**Ral GTPase-activating protein subunit alpha-1 (RALGAPA1), Homo sapiens [Q6GYQ0] (entries 1 to 175 of 350)**

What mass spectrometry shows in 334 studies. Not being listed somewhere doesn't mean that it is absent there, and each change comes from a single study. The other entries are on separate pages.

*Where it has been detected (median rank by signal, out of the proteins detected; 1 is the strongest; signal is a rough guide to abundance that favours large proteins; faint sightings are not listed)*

  SEM cells	#100 of 8100 (1 study)
  right atrial appendage	#84 of 3900 (1 study)
  WM239A cells	#280 of 7200 (1 study)
  liver spheroids	#290 of 5900 (1 study)
  iPSC-derived neuronal cells	#580 of 7600 (1 study)
  H1792 cells	#580 of 2900 (1 study)
  metastatic pancreatic ductal adenocarcinoma tumor	#1200 of 7000 (1 study)
  iPSC-derived neural cells	#1300 of 8300 (1 study)
  iPSC-derived retinal pigment epithelium	#1200 of 7600 (1 study)
  prefrontal cortex	#1400 of 8500 (1 study)
  GSC456 glioblastoma stem cells	#1300 of 7000 (1 study)
  intestinal organoid monolayers (Homo sapiens with microbial community)	#1400 of 6300 (1 study)
  intestinal organoid monolayers	#1500 of 6300 (1 study)
  D283 Med cells	#1900 of 9600 (1 study)
  endothelial colony forming cells	#1800 of 8300 (1 study)
  NCI-H1568 cells	#1700 of 7200 (1 study)
  NCI-H660 cells	#2000 of 9500 (1 study)
  white matter	#1700 of 6900 (1 study)
  HFFF-TERT fibroblasts (Homo sapiens with Human betaherpesvirus 5)	#2000 of 7800 (1 study)
  cultured breast cell line	#1900 of 6900 (1 study)
  neuroblastoma cells	#1500 of 3800 (1 study)
  NCI-H929 cells	#2200 of 8500 (1 study)
  KBM-7 cells	#2100 of 7500 (1 study)
  MCF7 and T47D cells	#2100 of 7400 (1 study)
  pancreatic neuroendocrine neoplasm	#2100 of 7000 (1 study)
  sperm	#2100 of 6800 (2 studies, 1500 to 2600)
  bone marrow plasma cells	#2000 of 5900 (1 study)
  foreskin fibroblasts	#2200 of 7200 (1 study)
  CD4+ CAR-T cells	#1800 of 5100 (1 study)
  A549-hACE2 cells (Homo sapiens with Severe acute respiratory syndrome coronavirus 2)	#2100 of 6700 (1 study)
  HaCaT cells (Homo sapiens with Human alphaherpesvirus 1)	#2100 of 6600 (1 study)
  LM2 cells	#2300 of 7400 (1 study)
  JJN-3 cells	#2500 of 8400 (1 study)
  A549-hACE2 cells	#2200 of 6700 (1 study)
  induced neurons	#2400 of 7600 (3 studies, 2000 to 3400)
  SK-BR-3 cells	#2100 of 5700 (2 studies, 1400 to 2700)
  NB1 cells	#2600 of 8300 (2 studies, 1200 to 3900)
  medulloblastoma	#2500 of 7700 (2 studies, 2300 to 2800)
  gastric cancer cell lines	#2600 of 7500 (1 study)
  OE19 cells	#1800 of 3200 (1 study)
  medulloblastoma tumor	#2800 of 8300 (1 study)
  colon mucosa	#2200 of 4900 (1 study)
  RC-K8 cells	#2800 of 7800 (1 study)
  cortical organoids	#2200 of 4900 (3 studies, 2000 to 2300)
  SH-SY5Y cells	#2800 of 7500 (10 studies, middle half 1800 to 3900)
  MDA-MB-231-LM2 cells	#2400 of 5600 (1 study)
  testis	#2500 of 5700 (1 study)
  tumor	#2600 of 6200 (1 study)
  VCaP cells	#2600 of 6300 (2 studies, 2300 to 3000)
  WaGa cells (Homo sapiens with Merkel cell polyomavirus)	#2200 of 4200 (1 study)
  iPSC-derived dopaminergic neurons	#3200 of 8800 (1 study)
  iPSC-derived neurons	#3000 of 7500 (4 studies, 2500 to 4100)
  skin	#2300 of 4200 (2 studies, 1200 to 3300)
  LNCaP AI cells	#2900 of 6700 (1 study)
  SUM159PT cells	#2800 of 6400 (2 studies, 2400 to 3300)
  TT cells	#3200 of 8100 (1 study)
  CA1 region of hippocampus	#2600 of 5300 (1 study)
  T47D cells	#2800 of 5900 (3 studies, 1200 to 3800)
  entorhinal cortex	#2500 of 4800 (1 study)
  iPSC-derived cortical neurons	#2700 of 5500 (2 studies, 1600 to 3900)
  HEK293 Flp-In cells	#3400 of 8400 (1 study)
  cerebral cortex	#2800 of 5500 (4 studies, 2400 to 3600)
  valve interstitial cells	#3200 of 7600 (1 study)
  temporal cortex	#2600 of 4800 (2 studies, 2000 to 3200)
  peripheral blood AML blasts	#2800 of 5500 (1 study)
  lung	#3700 of 9800 (2 studies, 2800 to 4600)
  urothelial cells	#3200 of 7500 (1 study)
  midbrain organoids	#3000 of 6300 (1 study)
  GP2d cells	#3000 of 6200 (1 study)
  22Rv1 cells	#3000 of 6300 (4 studies, 800 to 3700)
  urothelial cells (Homo sapiens with BK polyomavirus)	#3300 of 7500 (1 study)
  HFFF2 cells (Homo sapiens with Human betaherpesvirus 5)	#3100 of 6800 (1 study)
  glioblastoma cells	#3500 of 8700 (2 studies, 2900 to 4200)
  iPSC-derived cardiomyocytes	#3000 of 6200 (3 studies, 2100 to 6500)
  substantia nigra	#2700 of 5000 (2 studies, 2300 to 3100)
  HepG2 cells	#3400 of 7800 (10 studies, middle half 3100 to 3900)
  KM12 cells	#3200 of 6700 (1 study)
  LNCaP cells	#3100 of 6400 (4 studies, 2700 to 3400)
  brain	#3000 of 5700 (2 studies, 2800 to 3100)
  BT-474 cells	#3100 of 6100 (3 studies, 2100 to 4700)
  hippocampus	#2700 of 4700 (2 studies, 2500 to 2900)
  hippocampal graft (Homo sapiens with Mus musculus)	#3500 of 7600 (1 study)
  MDA-MB-468 cells	#3600 of 8200 (2 studies, 2200 to 5000)
  HMC3 cells	#3600 of 8200 (1 study)
  perirhinal cortex	#2800 of 4900 (1 study)
  PC-3 cells	#3500 of 7500 (5 studies, 2300 to 3600)
  AsPC-1 cells	#3300 of 6700 (1 study)
  cerebellum	#2500 of 3800 (2 studies, 2500 to 2600)
  cervical squamous cell carcinoma cells	#3200 of 6300 (1 study)
  MCF10A cells	#3500 of 7500 (2 studies, 2000 to 5000)
  MFM223 and MDA-MB-231 cells	#3400 of 6900 (1 study)
  OVCAR-8 cells	#3200 of 6300 (2 studies, 3000 to 3500)
  embryonic stem cells	#3900 of 9300 (2 studies, 3700 to 4100)
  mammary xenograft tumor (Homo sapiens with Mus musculus)	#3700 of 8100 (1 study)
  BT-20 cells	#3700 of 8100 (1 study)
  peripheral blood mononuclear cells	#3200 of 6100 (2 studies, 2800 to 3700)
  C-28/I2 cells	#2600 of 3800 (1 study)
  HEK293T cells (Homo sapiens with Severe acute respiratory syndrome coronavirus 2)	#3000 of 5200 (1 study)
  ARPE-19 cells	#3800 of 8300 (1 study)
  iPSC-derived astrocytes (Homo sapiens with JC polyomavirus)	#3700 of 7600 (1 study)
  COR-L24 cells	#3900 of 8500 (1 study)
  Hs 578T cells	#3100 of 5500 (1 study)
  cerebral organoids	#3500 of 6800 (5 studies, 1000 to 4900)
  HCT116 cells	#3800 of 7800 (5 studies, 370 to 4800)
  renal proximal tubular epithelial cells	#3700 of 7500 (1 study)
  kidney tubulointerstitium	#3600 of 6800 (1 study)
  retinal pigment epithelium	#3600 of 7100 (1 study)
  hTERT RPE-1 cells	#3800 of 7800 (2 studies, 3600 to 4100)
  Merkel cell carcinoma xenograft tumor (Homo sapiens with Mus musculus)	#4500 of 11000 (1 study)
  SW1990 cells	#3700 of 7000 (1 study)
  SW1463 cells	#4100 of 8600 (1 study)
  glioma stem cells	#4000 of 8500 (2 studies, 3600 to 4500)
  Caco-2 cells	#2900 of 4200 (1 study)
  HEK293 cells	#3800 of 7200 (20 studies, middle half 3000 to 4200)
  OCI-Ly1 cells	#4000 of 7900 (1 study)
  renal proximal tubular epithelial cells (Homo sapiens with BK polyomavirus)	#3900 of 7500 (1 study)
  neurons	#3400 of 5800 (1 study)
  Jurkat cells	#3900 of 7500 (9 studies, middle half 3200 to 4700)
  NALM-6 cells	#4100 of 8100 (1 study)
  T2 cells	#3100 of 4700 (1 study)
  breast tumor	#3700 of 6700 (1 study)
  iPSC-derived macrophages	#4300 of 9100 (1 study)
  PSN1 cells	#4300 of 8900 (1 study)
  brain organoids (Homo sapiens with Oropouche virus)	#3300 of 5200 (1 study)
  MDA-MB-231 cells	#3800 of 7000 (7 studies, 800 to 5700)
  DU145 cells	#3600 of 6000 (1 study)
  Calu-3 cells (Homo sapiens with Severe acute respiratory syndrome coronavirus 2)	#4000 of 7500 (2 studies, 3700 to 4300)
  Ewing sarcoma xenograft tumors (Homo sapiens with Mus musculus)	#3500 of 5600 (1 study)
  THP-1 macrophages	#3900 of 7100 (1 study)
  Flp-In T-REx 293 cells	#4300 of 8300 (1 study)
  MM.1S cells	#4300 of 8300 (1 study)
  lymphoma cell lines	#4500 of 9100 (1 study)
  double-positive cells	#3600 of 5800 (1 study)
  THP-1 macrophages (Homo sapiens with Vaccinia virus)	#4000 of 7200 (1 study)
  anterior lens capsule	#3500 of 5500 (1 study)
  kidney	#3800 of 6400 (1 study)
  colorectal cancer organoids	#3800 of 6300 (2 studies, 3100 to 4400)
  peripheral blood leukemia cells	#3500 of 5500 (1 study)
  BT-549 cells	#4000 of 7000 (1 study)
  stem cell-derived cerebral organoids	#3500 of 5600 (1 study)
  A549-ACE2 cells (Homo sapiens with Severe acute respiratory syndrome coronavirus 2)	#3800 of 6300 (1 study)
  HFFF2 cells	#3900 of 6700 (1 study)
  embryoid bodies	#4100 of 7200 (1 study)
  T-ALL cells	#4200 of 7500 (1 study)
  BE(2)-C cells	#4100 of 7400 (1 study)
  organotypic epidermis	#3900 of 6700 (1 study)
  Flp-In 293 cells	#4200 of 7700 (1 study)
  MEL202 R625G-DEG cells	#4300 of 7900 (1 study)
  HFFF-TERT fibroblasts (Homo sapiens with human cytomegalovirus)	#3700 of 5800 (1 study)
  kidney cortex	#3800 of 6200 (1 study)
  EBC-1 cells	#4100 of 7100 (1 study)
  HAP1 cells	#4200 of 7400 (6 studies, 3500 to 5700)
  placenta barrier model	#4100 of 7000 (1 study)
  trophectoderm-like cells	#4600 of 8600 (1 study)
  GAMG cells	#4100 of 6600 (1 study)
  MCF-7 cells	#4400 of 7800 (10 studies, middle half 4000 to 5000)
  Mast97 cells	#4700 of 8700 (1 study)
  A549-ACE2 cells	#4000 of 6300 (1 study)
  HEK293T cells	#4300 of 7300 (17 studies, middle half 3600 to 4700)
  U2OS cells	#4200 of 7200 (2 studies, 4000 to 4500)
  K562 cells	#4500 of 8100 (3 studies, 4100 to 4800)
  SNU-C5 cells (Homo sapiens with Escherichia coli)	#4800 of 9100 (1 study)
  HaCaT cells	#4600 of 8400 (3 studies, 2200 to 5700)
  SNU-C5 cells	#4500 of 8000 (1 study)
  iPSC-derived midbrain progenitor cells	#4100 of 6700 (1 study)
  skin tumor	#4100 of 6500 (1 study)
  A549 cells	#4400 of 7500 (12 studies, middle half 4100 to 4900)
  kidney tubular epithelial cells	#4900 of 9200 (1 study)
  A549 cells (Homo sapiens with Influenza A virus)	#4700 of 8600 (1 study)
  articular chondrocytes	#4300 of 7200 (1 study)
  Ewing sarcoma cells	#4300 of 7300 (1 study)
  SK-N-BE(2) cells	#4100 of 6600 (2 studies, 3900 to 4400)
  MAST109 cells	#4800 of 8700 (1 study)
  prostate cancer cells	#4700 of 8400 (2 studies, 4600 to 4800)
  HFFF-TERT fibroblasts (Homo sapiens with Vaccinia virus)	#4400 of 7200 (1 study)